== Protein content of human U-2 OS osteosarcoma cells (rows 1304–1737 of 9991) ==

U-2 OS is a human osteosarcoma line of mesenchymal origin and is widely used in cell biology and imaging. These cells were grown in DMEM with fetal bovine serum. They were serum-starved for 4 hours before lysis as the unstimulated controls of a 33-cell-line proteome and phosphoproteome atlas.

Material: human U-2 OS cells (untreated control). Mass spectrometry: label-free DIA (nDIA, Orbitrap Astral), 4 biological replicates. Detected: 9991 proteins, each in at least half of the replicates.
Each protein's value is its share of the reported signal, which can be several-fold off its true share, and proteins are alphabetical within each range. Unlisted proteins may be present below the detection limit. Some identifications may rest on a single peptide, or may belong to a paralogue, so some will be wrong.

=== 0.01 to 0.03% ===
gene	accession	description
AARSD1	Q9BTE6	Alanyl-tRNA editing protein Aarsd1
ABHD10	Q9NUJ1	Palmitoyl-protein thioesterase ABHD10, mitochondrial
ACIN1	Q9UKV3	Apoptotic chromatin condensation inducer in the nucleus
ACOT1	Q86TX2	Acyl-coenzyme A thioesterase 1
ACSL3	O95573	Fatty acid CoA ligase Acsl3
ADAR	P55265	Double-stranded RNA-specific adenosine deaminase
ADD1	P35611	Alpha-adducin
AFG3L2	Q9Y4W6	Mitochondrial inner membrane m-AAA protease component AFG3L2
AIP	O00170	AH receptor-interacting protein
AMPD2	Q01433	AMP deaminase 2
ANXA4	P09525	Annexin A4
AP1M1	Q9BXS5	AP-1 complex subunit mu-1
AP2M1	Q96CW1	AP-2 complex subunit mu
AP2S1	P53680	AP-2 complex subunit sigma
ARL1	P40616	ADP-ribosylation factor-like protein 1
ARPC5L	Q9BPX5	Actin-related protein 2/3 complex subunit 5-like protein
ATG3	Q9NT62	Ubiquitin-like-conjugating enzyme ATG3
ATP6V1B2	P21281	V-type proton ATPase subunit B, brain isoform
ATP6V1E1	P36543	V-type proton ATPase subunit E 1
ATXN10	Q9UBB4	Ataxin-10
ATXN2L	Q8WWM7	Ataxin-2-like protein
BAIAP2	Q9UQB8	BAR/IMD domain-containing adapter protein 2
BAZ1B	Q9UIG0	Tyrosine-protein kinase BAZ1B
BCAM	P50895	Basal cell adhesion molecule
BROX	Q5VW32	BRO1 domain-containing protein BROX
BYSL	Q13895	Bystin
C12orf57	Q99622	Protein C10
CAB39	Q9Y376	Calcium-binding protein 39
CAND2	O75155	Cullin-associated NEDD8-dissociated protein 2
CD151	P48509	CD151 antigen
CD2AP	Q9Y5K6	CD2-associated protein
CD63	P08962	CD63 antigen
CD99	P14209	CD99 antigen
CELF1	Q92879	CUGBP Elav-like family member 1
CHMP4B	Q9H444	Charged multivesicular body protein 4b
CHRAC1	Q9NRG0	Chromatin accessibility complex protein 1
CIAPIN1	Q6FI81	Anamorsin
CKB	P12277	Creatine kinase B-type
CLASP1	Q7Z460	CLIP-associating protein 1
CLINT1	Q14677	Clathrin interactor 1
CLPX	O76031	ATP-dependent clpX-like chaperone, mitochondrial
CMC2	Q9NRP2	COX assembly mitochondrial protein 2 homolog
COPG2	Q9UBF2	Coatomer subunit gamma-2
COPS2	P61201	COP9 signalosome complex subunit 2
CPSF1	Q10570	Cleavage and polyadenylation specificity factor subunit 1
CPSF3	Q9UKF6	Cleavage and polyadenylation specificity factor subunit 3
CRK	P46108	Adapter molecule crk
CRMP1	Q14194	Dihydropyrimidinase-related protein 1
CRTAP	O75718	Cartilage-associated protein
CSNK2B	P67870	Casein kinase II subunit beta
CSRP2	Q16527	Cysteine and glycine-rich protein 2
CTBP1	Q13363	C-terminal-binding protein 1
CTNNBL1	Q8WYA6	Beta-catenin-like protein 1
CTSA	P10619	Lysosomal protective protein
CUL4B	Q13620	Cullin-4B
CYB5A	P00167	Cytochrome b5
CZIB	Q9NWV4	CXXC motif containing zinc binding protein
DAP3	P51398	Small ribosomal subunit protein mS29
DARS2	Q6PI48	Aspartate--tRNA ligase, mitochondrial
DCK	P27707	Deoxycytidine kinase
DCTN1	Q14203	Dynactin subunit 1
DDX23	Q9BUQ8	Probable ATP-dependent RNA helicase DDX23
DHCR24	Q15392	Delta(24)-sterol reductase
DHRS7	Q9Y394	Dehydrogenase/reductase SDR family member 7
DIS3	Q9Y2L1	Exosome complex exonuclease RRP44
DLAT	P10515	Dihydrolipoyllysine-residue acetyltransferase component of pyruvate dehydrogenase complex, mitochondrial
DNMT1	P26358	DNA (cytosine-5)-methyltransferase 1
DPY30	Q9C005	Protein dpy-30 homolog
DUSP3	P51452	Dual specificity protein phosphatase 3
DYNC1LI2	O43237	Cytoplasmic dynein 1 light intermediate chain 2
EIF4E	P06730	Eukaryotic translation initiation factor 4E
EMD	P50402	Emerin
EMG1	Q92979	Ribosomal RNA small subunit methyltransferase NEP1
ENAH	Q8N8S7	Protein enabled homolog
ENO2	P09104	Gamma-enolase
ENSA	O43768	Alpha-endosulfine
ENY2	Q9NPA8	Transcription and mRNA export factor ENY2
EPDR1	Q9UM22	Mammalian ependymin-related protein 1
EPS8L2	Q9H6S3	Epidermal growth factor receptor kinase substrate 8-like protein 2
ERLIN2	O94905	Erlin-2
EXOSC3	Q9NQT5	Exosome complex component RRP40
FAM3C	Q92520	Protein FAM3C
FAM50A	Q14320	Protein FAM50A
FHL2	Q14192	Four and a half LIM domains protein 2
FKBP9	O95302	Peptidyl-prolyl cis-trans isomerase FKBP9
FLII	Q13045	Protein flightless-1 homolog
FTSJ3	Q8IY81	pre-rRNA 2'-O-ribose RNA methyltransferase FTSJ3
GALNT2	Q10471	Polypeptide N-acetylgalactosaminyltransferase 2
GAR1	Q9NY12	H/ACA ribonucleoprotein complex subunit 1
GINS2	Q9Y248	DNA replication complex GINS protein PSF2
GLRX	P35754	Glutaredoxin-1
GNB1	P62873	Guanine nucleotide-binding protein G(I)/G(S)/G(T) subunit beta-1
GNL1	P36915	Guanine nucleotide-binding protein-like 1
GNL3	Q9BVP2	Guanine nucleotide-binding protein-like 3
GNPDA1	P46926	Glucosamine-6-phosphate deaminase 1
GPX8	Q8TED1	Probable glutathione peroxidase 8
GRB2	P62993	Growth factor receptor-bound protein 2
GRWD1	Q9BQ67	Glutamate-rich WD repeat-containing protein 1
GSDMD	P57764	Gasdermin-D
GSDME	O60443	Gasdermin-E
GSS	P48637	Glutathione synthetase
H1-5	P16401	Histone H1.5
HAT1	O14929	Histone acetyltransferase type B catalytic subunit
HEATR1	Q9H583	HEAT repeat-containing protein 1
HEBP1	Q9NRV9	Heme-binding protein 1
HGS	O14964	Hepatocyte growth factor-regulated tyrosine kinase substrate
HNRNPUL2	Q1KMD3	Heterogeneous nuclear ribonucleoprotein U-like protein 2
HSBP1	O75506	Heat shock factor-binding protein 1
HSP90AB4P	Q58FF6	Putative heat shock protein HSP 90-beta 4
HUWE1	Q7Z6Z7	E3 ubiquitin-protein ligase HUWE1
IK	Q13123	Protein Red
IKBIP	Q70UQ0	Inhibitor of nuclear factor kappa-B kinase-interacting protein
IMMT	Q16891	MICOS complex subunit MIC60
IRGQ	Q8WZA9	Immunity-related GTPase family Q protein
ISOC1	Q96CN7	Isochorismatase domain-containing protein 1
IST1	P53990	IST1 homolog
KLC1	Q07866	Kinesin light chain 1
KLC4	Q9NSK0	Kinesin light chain 4
KPNA3	O00505	Importin subunit alpha-4
KRR1	Q13601	KRR1 small subunit processome component homolog
LAMTOR3	Q9UHA4	Ragulator complex protein LAMTOR3
LAMTOR5	O43504	Ragulator complex protein LAMTOR5
LIN7C	Q9NUP9	Protein lin-7 homolog C
LMCD1	Q9NZU5	LIM and cysteine-rich domains protein 1
LRPAP1	P30533	Alpha-2-macroglobulin receptor-associated protein
LRRC20	Q8TCA0	Leucine-rich repeat-containing protein 20
LRRC40	Q9H9A6	Leucine-rich repeat-containing protein 40
LSM7	Q9UK45	U6 snRNA-associated Sm-like protein LSm7
LYPLA1	O75608	Acyl-protein thioesterase 1
MAGEC1	O60732	Melanoma-associated antigen C1
MAGED2	Q9UNF1	Melanoma-associated antigen D2
MANF	P55145	Mesencephalic astrocyte-derived neurotrophic factor
MBOAT7	Q96N66	Membrane-bound acylglycerophosphatidylinositol O-acyltransferase MBOAT7
MEMO1	Q9Y316	Protein MEMO1
MESD	Q14696	LRP chaperone MESD
METAP1	P53582	Methionine aminopeptidase 1
MOV10	Q9HCE1	Helicase MOV-10
MRPL1	Q9BYD6	Large ribosomal subunit protein uL1m
MRPL11	Q9Y3B7	Large ribosomal subunit protein uL11m
MRPL34	Q9BQ48	Large ribosomal subunit protein bL34m
MRPL40	Q9NQ50	Large ribosomal subunit protein mL40
MRPS16	Q9Y3D3	Small ribosomal subunit protein bS16m
MRPS28	Q9Y2Q9	Small ribosomal subunit protein bS1m
MRPS7	Q9Y2R9	Small ribosomal subunit protein uS7m
MSI2	Q96DH6	RNA-binding protein Musashi homolog 2
MTCH2	Q9Y6C9	Mitochondrial carrier homolog 2
MYG1	Q9HB07	MYG1 exonuclease
MYO1B	O43795	Unconventional myosin-Ib
NAA50	Q9GZZ1	N-alpha-acetyltransferase 50
NAPG	Q99747	Gamma-soluble NSF attachment protein
NCKAP1	Q9Y2A7	Nck-associated protein 1
NDUFA13	Q9P0J0	NADH dehydrogenase [ubiquinone] 1 alpha subcomplex subunit 13
NDUFA8	P51970	NADH dehydrogenase [ubiquinone] 1 alpha subcomplex subunit 8
NDUFA9	Q16795	NADH dehydrogenase [ubiquinone] 1 alpha subcomplex subunit 9, mitochondrial
NDUFB4	O95168	NADH dehydrogenase [ubiquinone] 1 beta subcomplex subunit 4
NFU1	Q9UMS0	NFU1 iron-sulfur cluster scaffold homolog, mitochondrial
NIBAN2	Q96TA1	Protein Niban 2
NIP7	Q9Y221	60S ribosome subunit biogenesis protein NIP7 homolog
NNT	Q13423	NAD(P) transhydrogenase, mitochondrial
NOLC1	Q14978	Nucleolar and coiled-body phosphoprotein 1
NUDCD2	Q8WVJ2	NudC domain-containing protein 2
NUDT1	P36639	Oxidized purine nucleoside triphosphate hydrolase
NUP214	P35658	Nuclear pore complex protein Nup214
NUP50	Q9UKX7	Nuclear pore complex protein Nup50
OCIAD1	Q9NX40	OCIA domain-containing protein 1
P4HA1	P13674	Prolyl 4-hydroxylase subunit alpha-1
PALS2	Q9NZW5	Protein PALS2
PCBD1	P61457	Pterin-4-alpha-carbinolamine dehydratase
PDCD6	O75340	Programmed cell death protein 6
PDLIM5	Q96HC4	PDZ and LIM domain protein 5
PES1	O00541	Pescadillo homolog
PFKL	P17858	ATP-dependent 6-phosphofructokinase, liver type
PGP	A6NDG6	Glycerol-3-phosphate phosphatase
PLOD3	O60568	Multifunctional procollagen lysine hydroxylase and glycosyltransferase LH3
PODXL	O00592	Podocalyxin
POLDIP3	Q9BY77	Polymerase delta-interacting protein 3
POLR1C	O15160	DNA-directed RNA polymerases I and III subunit RPAC1
POLR2B	P30876	DNA-directed RNA polymerase II subunit RPB2
PPCS	Q9HAB8	Phosphopantothenate--cysteine ligase
PPIL3	Q9H2H8	Peptidyl-prolyl cis-trans isomerase-like 3
PPP1R12A	O14974	Protein phosphatase 1 regulatory subunit 12A
PPP2R5C	Q13362	Serine/threonine-protein phosphatase 2A 56 kDa regulatory subunit gamma isoform
PPP3CB	P16298	Serine/threonine-protein phosphatase 2B catalytic subunit beta isoform
PRKAR1A	P10644	cAMP-dependent protein kinase type I-alpha regulatory subunit
PRKAR2A	P13861	cAMP-dependent protein kinase type II-alpha regulatory subunit
PRPF6	O94906	Pre-mRNA-processing factor 6
PTBP2	Q9UKA9	Polypyrimidine tract-binding protein 2
PTK7	Q13308	Inactive tyrosine-protein kinase 7
PTPN11	Q06124	Tyrosine-protein phosphatase non-receptor type 11
PURA	Q00577	Transcriptional activator protein Pur-alpha
PYGB	P11216	Glycogen phosphorylase, brain form
QDPR	P09417	Dihydropteridine reductase
QKI	Q96PU8	KH domain-containing RNA-binding protein QKI
RAB6A	P20340	Ras-related protein Rab-6A
RAD50	Q92878	DNA repair protein RAD50
RALA	P11233	Ras-related protein Ral-A
RANBP3	Q9H6Z4	Ran-binding protein 3
RAP1GDS1	P52306	Rap1 GTPase-GDP dissociation stimulator 1
RBM10	P98175	RNA-binding protein 10
RBM4	Q9BWF3	RNA-binding protein 4
RBM4B	Q9BQ04	RNA-binding protein 4B
RDH11	Q8TC12	Retinol dehydrogenase 11
RELA	Q04206	Transcription factor p65
RGPD8	O14715	RANBP2-like and GRIP domain-containing protein 8
RHEB	Q15382	GTP-binding protein Rheb
RHOC	P08134	Rho-related GTP-binding protein RhoC
RMDN1	Q96DB5	Regulator of microtubule dynamics protein 1
RNPS1	Q15287	RNA-binding protein with serine-rich domain 1
RPL36A	P83881	Large ribosomal subunit protein eL42
RPP30	P78346	Ribonuclease P protein subunit p30
RRP12	Q5JTH9	RRP12-like protein
RRP9	O43818	U3 small nucleolar RNA-interacting protein 2
RTF1	Q92541	RNA polymerase-associated protein RTF1 homolog
SAE1	Q9UBE0	SUMO-activating enzyme subunit 1
SAFB	Q15424	Scaffold attachment factor B1
SBDS	Q9Y3A5	Ribosome maturation protein SBDS
SCAMP3	O14828	Secretory carrier-associated membrane protein 3
SCARB2	Q14108	Lysosome membrane protein 2
SCD	O00767	Stearoyl-CoA desaturase
SCFD1	Q8WVM8	Sec1 family domain-containing protein 1
SERPINB8	P50452	Serpin B8
SF3A2	Q15428	Splicing factor 3A subunit 2
SF3B6	Q9Y3B4	Splicing factor 3B subunit 6
SFXN3	Q9BWM7	Sideroflexin-3
SGTA	O43765	Small glutamine-rich tetratricopeptide repeat-containing protein alpha
SIX5	Q8N196	Homeobox protein SIX5
SLC12A2	P55011	Solute carrier family 12 member 2
SLC25A11	Q02978	Mitochondrial 2-oxoglutarate/malate carrier protein
SLC25A24	Q6NUK1	Mitochondrial adenyl nucleotide antiporter SLC25A24
SLC4A7	Q9Y6M7	Sodium bicarbonate cotransporter 3
SMARCA4	P51532	SWI/SNF-related matrix-associated actin-dependent regulator of chromatin subfamily A member 4
SMC1A	Q14683	Structural maintenance of chromosomes protein 1A
SMC3	Q9UQE7	Structural maintenance of chromosomes protein 3
SNAP91	O60641	Clathrin coat assembly protein AP180
SNRNP40	Q96DI7	U5 small nuclear ribonucleoprotein 40 kDa protein
SNX5	Q9Y5X3	Sorting nexin-5
SRSF5	Q13243	Serine/arginine-rich splicing factor 5
STK24	Q9Y6E0	Serine/threonine-protein kinase 24
STX7	O15400	Syntaxin-7
SUCLG1	P53597	Succinate--CoA ligase [ADP/GDP-forming] subunit alpha, mitochondrial
SUCLG2	Q96I99	Succinate--CoA ligase [GDP-forming] subunit beta, mitochondrial
SYPL1	Q16563	Synaptophysin-like protein 1
TCEA1	P23193	Transcription elongation factor A protein 1
TIGAR	Q9NQ88	Fructose-2,6-bisphosphatase TIGAR
TIPRL	O75663	TIP41-like protein
TJP1	Q07157	Tight junction protein 1
TMCO1	Q9UM00	Calcium load-activated calcium channel
TMED2	Q15363	Transmembrane emp24 domain-containing protein 2
TMEM123	Q8N131	Porimin
TMEM65	Q6PI78	Transmembrane protein 65
TOMM22	Q9NS69	Mitochondrial import receptor subunit TOM22 homolog
TOMM70	O94826	Mitochondrial import receptor subunit TOM70
TOR1AIP1	Q5JTV8	Torsin-1A-interacting protein 1
TRIM25	Q14258	E3 ubiquitin/ISG15 ligase TRIM25
TRMT112	Q9UI30	Multifunctional methyltransferase subunit TRM112-like protein
TSPAN13	O95857	Tetraspanin-13
TST	Q16762	Thiosulfate sulfurtransferase
TTC1	Q99614	Tetratricopeptide repeat protein 1
UBA6	A0AVT1	Ubiquitin-like modifier-activating enzyme 6
UBE2O	Q9C0C9	(E3-independent) E2 ubiquitin-conjugating enzyme
UBE2V2	Q15819	Ubiquitin-conjugating enzyme E2 variant 2
UBR4	Q5T4S7	E3 ubiquitin-protein ligase UBR4
UGGT1	Q9NYU2	UDP-glucose:glycoprotein glucosyltransferase 1
UPF1	Q92900	Regulator of nonsense transcripts 1
UQCRFS1P1	P0C7P4	Putative cytochrome b-c1 complex subunit Rieske-like protein 1
USP7	Q93009	Ubiquitin carboxyl-terminal hydrolase 7
VAPB	O95292	Vesicle-associated membrane protein-associated protein B/C
VTA1	Q9NP79	Vacuolar protein sorting-associated protein VTA1 homolog
WDR43	Q15061	WD repeat-containing protein 43
WDR77	Q9BQA1	Methylosome protein WDR77
ZC3H15	Q8WU90	Zinc finger CCCH domain-containing protein 15

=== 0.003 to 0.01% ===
gene_name	protein_id	description
AAMDC	Q9H7C9	Mth938 domain-containing protein
ACACA	Q13085	Acetyl-CoA carboxylase 1
ACTBL2	Q562R1	Beta-actin-like protein 2
ADPRS	Q9NX46	ADP-ribosylhydrolase ARH3
AKAP12	Q02952	A-kinase anchor protein 12
ARMT1	Q9H993	Damage-control phosphatase ARMT1
ARPP19	P56211	cAMP-regulated phosphoprotein 19
ASPH	Q12797	Aspartyl/asparaginyl beta-hydroxylase
ASS1	P00966	Argininosuccinate synthase
ATP1A3	P13637	Sodium/potassium-transporting ATPase subunit alpha-3
ATP6V0D1	P61421	V-type proton ATPase subunit d 1
ATP6V1B1	P15313	V-type proton ATPase subunit B, kidney isoform
BOLA2	Q9H3K6	BolA-like protein 2
CAMK2D	Q13557	Calcium/calmodulin-dependent protein kinase type II subunit delta
CAP2	P40123	Adenylyl cyclase-associated protein 2
CBR3	O75828	Carbonyl reductase [NADPH] 3
CBX5	P45973	Chromobox protein homolog 5
CEPT1	Q9Y6K0	Choline/ethanolaminephosphotransferase 1
CERS2	Q96G23	Ceramide synthase 2
CFL2	Q9Y281	Cofilin-2
CGGBP1	Q9UFW8	CGG triplet repeat-binding protein 1
CHAMP1	Q96JM3	Chromosome alignment-maintaining phosphoprotein 1
CHCHD2	Q9Y6H1	Coiled-coil-helix-coiled-coil-helix domain-containing protein 2
CHD3	Q12873	Chromodomain-helicase-DNA-binding protein 3
CLTB	P09497	Clathrin light chain B
CLU	P10909	Clusterin
CNOT1	A5YKK6	CCR4-NOT transcription complex subunit 1
CNOT9	Q92600	CCR4-NOT transcription complex subunit 9
COX17	Q14061	Cytochrome c oxidase copper chaperone
CPS1	P31327	Carbamoyl-phosphate synthase [ammonia], mitochondrial
CSNK2A2	P19784	Casein kinase II subunit alpha'
CSTF2T	Q9H0L4	Cleavage stimulation factor subunit 2 tau variant
CUL3	Q13618	Cullin-3
DAG1	Q14118	Dystroglycan 1
DDAH1	O94760	N(G),N(G)-dimethylarginine dimethylaminohydrolase 1
DDB2	Q92466	DNA damage-binding protein 2
DDX46	Q7L014	Probable ATP-dependent RNA helicase DDX46
DENR	O43583	Density-regulated protein
DNAJA3	Q96EY1	DnaJ homolog subfamily A member 3, mitochondrial
DRAP1	Q14919	Dr1-associated corepressor
DRG1	Q9Y295	Developmentally-regulated GTP-binding protein 1
ECI1	P42126	Enoyl-CoA delta isomerase 1, mitochondrial
EDC4	Q6P2E9	Enhancer of mRNA-decapping protein 4
EEF1E1	O43324	Eukaryotic translation elongation factor 1 epsilon-1
EIF2AK2	P19525	Interferon-induced, double-stranded RNA-activated protein kinase
EIF2B3	Q9NR50	Translation initiation factor eIF2B subunit gamma
EIF4G3	O43432	Eukaryotic translation initiation factor 4 gamma 3
ELAC2	Q9BQ52	Zinc phosphodiesterase ELAC protein 2
EXOSC6	Q5RKV6	Exosome complex component MTR3
FAF2	Q96CS3	FAS-associated factor 2
FAM120A	Q9NZB2	Constitutive coactivator of PPAR-gamma-like protein 1
FAM133B	Q5BKY9	Protein FAM133B
FANCI	Q9NVI1	Fanconi anemia group I protein
FERMT2	Q96AC1	Fermitin family homolog 2
FN1	P02751	Fibronectin
FOXK1	P85037	Forkhead box protein K1
FUBP3	Q96I24	Far upstream element-binding protein 3
GAA	P10253	Lysosomal alpha-glucosidase
GET4	Q7L5D6	Golgi to ER traffic protein 4 homolog
GLG1	Q92896	Golgi apparatus protein 1
GLYR1	Q49A26	Cytokine-like nuclear factor N-PAC
GNS	P15586	N-acetylglucosamine-6-sulfatase
GRSF1	Q12849	G-rich sequence factor 1
GSTK1	Q9Y2Q3	Glutathione S-transferase kappa 1
GTPBP4	Q9BZE4	GTP-binding protein 4
HDAC2	Q92769	Histone deacetylase 2
HERC4	Q5GLZ8	Probable E3 ubiquitin-protein ligase HERC4
HIBCH	Q6NVY1	3-hydroxyisobutyryl-CoA hydrolase, mitochondrial
HSPA14	Q0VDF9	Heat shock 70 kDa protein 14
IGF2R	P11717	Cation-independent mannose-6-phosphate receptor
ILK	Q13418	Scaffold protein ILK
IMP4	Q96G21	U3 small nucleolar ribonucleoprotein protein IMP4
ITGB5	P18084	Integrin beta-5
KIF2A	O00139	Kinesin-like protein KIF2A
LACTB	P83111	Serine beta-lactamase-like protein LACTB, mitochondrial
LAMTOR1	Q6IAA8	Ragulator complex protein LAMTOR1
LIG1	P18858	DNA ligase 1
LIN7A	O14910	Protein lin-7 homolog A
LSM8	O95777	U6 snRNA-associated Sm-like protein LSm8
LSS	P48449	Lanosterol synthase
MACROH2A2	Q9P0M6	Core histone macro-H2A.2
MAP1B	P46821	Microtubule-associated protein 1B
MAP4K4	O95819	Mitogen-activated protein kinase kinase kinase kinase 4
MCAM	P43121	Cell surface glycoprotein MUC18
MGST1	P10620	Microsomal glutathione S-transferase 1
MRPS2	Q9Y399	Small ribosomal subunit protein uS2m
MRPS22	P82650	Small ribosomal subunit protein mS22
MTDH	Q86UE4	Protein LYRIC
MYEF2	Q9P2K5	Myelin expression factor 2
NCAPD2	Q15021	Condensin complex subunit 1
NDUFA10	O95299	NADH dehydrogenase [ubiquinone] 1 alpha subcomplex subunit 10, mitochondrial
NDUFB3	O43676	NADH dehydrogenase [ubiquinone] 1 beta subcomplex subunit 3
NDUFB9	Q9Y6M9	NADH dehydrogenase [ubiquinone] 1 beta subcomplex subunit 9
NDUFS2	O75306	NADH dehydrogenase [ubiquinone] iron-sulfur protein 2, mitochondrial
NDUFS3	O75489	NADH dehydrogenase [ubiquinone] iron-sulfur protein 3, mitochondrial
NOMO2	Q5JPE7	BOS complex subunit NOMO2
NUP133	Q8WUM0	Nuclear pore complex protein Nup133
NUP153	P49790	Nuclear pore complex protein Nup153
NUP98	P52948	Nuclear pore complex protein Nup98-Nup96
OSBP	P22059	Oxysterol-binding protein 1
OSBPL10	Q9BXB5	Oxysterol-binding protein-related protein 10
OSTF1	Q92882	Osteoclast-stimulating factor 1
PAIP1	Q9H074	Polyadenylate-binding protein-interacting protein 1
PAXBP1	Q9Y5B6	PAX3- and PAX7-binding protein 1
PDS5A	Q29RF7	Sister chromatid cohesion protein PDS5 homolog A
PELP1	Q8IZL8	Proline-, glutamic acid- and leucine-rich protein 1
PGLS	O95336	6-phosphogluconolactonase
PLAA	Q9Y263	Phospholipase A-2-activating protein
PMM2	O15305	Phosphomannomutase 2
POLD1	P28340	DNA polymerase delta catalytic subunit
POLR1D	P0DPB6	DNA-directed RNA polymerases I and III subunit RPAC2
PPP3R1	P63098	Calcineurin subunit B type 1
PRIM1	P49642	DNA primase small subunit
PRIM2	P49643	DNA primase large subunit
PRKAG1	P54619	5'-AMP-activated protein kinase subunit gamma-1
PRPF4	O43172	U4/U6 small nuclear ribonucleoprotein Prp4
PTGFRN	Q9P2B2	Prostaglandin F2 receptor negative regulator
PWWP4	A0A494C071	Putative PWWP domain-containing DNA repair factor 4
RAB34	Q9BZG1	Ras-related protein Rab-34
RAE1	P78406	mRNA export factor RAE1
RANBP2	P49792	E3 SUMO-protein ligase RanBP2
RAP1A	P62834	Ras-related protein Rap-1A
RER1	O15258	Protein RER1
RNMT	O43148	mRNA cap guanine-N(7) methyltransferase
RPF2	Q9H7B2	Ribosome production factor 2 homolog
RRAS	P10301	Ras-related protein R-Ras
RRP1	P56182	Ribosomal RNA processing protein 1 homolog A
SACM1L	Q9NTJ5	Phosphatidylinositol-3-phosphatase SAC1
SART3	Q15020	Spliceosome associated factor 3, U4/U6 recycling protein
SDCBP	O00560	Syntenin-1
SELENOF	O60613	Selenoprotein F
SEPHS1	P49903	Selenide, water dikinase 1
SF3B4	Q15427	Splicing factor 3B subunit 4
SLC16A1	P53985	Monocarboxylate transporter 1
SMCHD1	A6NHR9	Structural maintenance of chromosomes flexible hinge domain-containing protein 1
SOD2	P04179	Superoxide dismutase [Mn], mitochondrial
SON	P18583	Protein SON
SPCS3	P61009	Signal peptidase complex subunit 3
SRSF11	Q05519	Serine/arginine-rich splicing factor 11
TBL1XR1	Q9BZK7	F-box-like/WD repeat-containing protein TBL1XR1
TCERG1	O14776	Transcription elongation regulator 1
TK1	P04183	Thymidine kinase, cytosolic
TM9SF2	Q99805	Transmembrane 9 superfamily member 2
TM9SF3	Q9HD45	Transmembrane 9 superfamily member 3
TMED4	Q7Z7H5	Transmembrane emp24 domain-containing protein 4
TOMM5	Q8N4H5	Mitochondrial import receptor subunit TOM5 homolog
TPP1	O14773	Tripeptidyl-peptidase 1
TRAPPC3	O43617	Trafficking protein particle complex subunit 3
TSFM	P43897	Elongation factor Ts, mitochondrial
TSNAX	Q99598	Translin-associated protein X
TTLL12	Q14166	Tubulin--tyrosine ligase-like protein 12
TUBB8	Q3ZCM7	Tubulin beta-8 chain
TUBG1	P23258	Tubulin gamma-1 chain
UBA3	Q8TBC4	NEDD8-activating enzyme E1 catalytic subunit
UBLCP1	Q8WVY7	Ubiquitin-like domain-containing CTD phosphatase 1
UFL1	O94874	E3 UFM1-protein ligase 1
UROD	P06132	Uroporphyrinogen decarboxylase
USP39	Q53GS9	Ubiquitin carboxyl-terminal hydrolase 39
VKORC1L1	Q8N0U8	Vitamin K epoxide reductase complex subunit 1-like protein 1
WDR12	Q9GZL7	Ribosome biogenesis protein WDR12
YARS2	Q9Y2Z4	Tyrosine--tRNA ligase, mitochondrial
YKT6	O15498	Synaptobrevin homolog YKT6
ZNF326	Q5BKZ1	DBIRD complex subunit ZNF326